ppaC (Probable manganese-dependent inorganic pyrophosphatase) in Staphylococcus aureus

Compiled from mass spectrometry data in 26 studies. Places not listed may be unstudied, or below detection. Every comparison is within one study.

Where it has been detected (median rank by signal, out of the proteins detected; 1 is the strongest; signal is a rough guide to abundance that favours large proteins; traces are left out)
• cultured cells: no. 100 of 1300 (22 studies, middle half 90 to 140)

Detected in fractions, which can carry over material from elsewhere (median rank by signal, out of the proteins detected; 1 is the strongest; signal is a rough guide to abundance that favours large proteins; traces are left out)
• cultured cells, insoluble fraction: no. 70 of 600 (1 study)
• cultured cells, cytoplasm: no. 130 of 730 (1 study)
• cultured cells, cell surface: no. 160 of 750 (1 study)
• cultured cells, culture medium: no. 140 of 590 (3 studies, 140 to 150)

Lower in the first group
• crizotinib (0.5x MIC, 2 h) vs untreated, in S. aureus Newman cultured in TSB: 1.6× (n=3)
• 6 h vs 3 h of growth, in secreted proteins from Staphylococcus aureus USA300 LAC cultures grown in TSB: 1.8× (n=4)
• 16 h vs 3 h of growth, in secreted proteins from Staphylococcus aureus USA300 LAC cultures grown in TSB: 2.7× (n=4)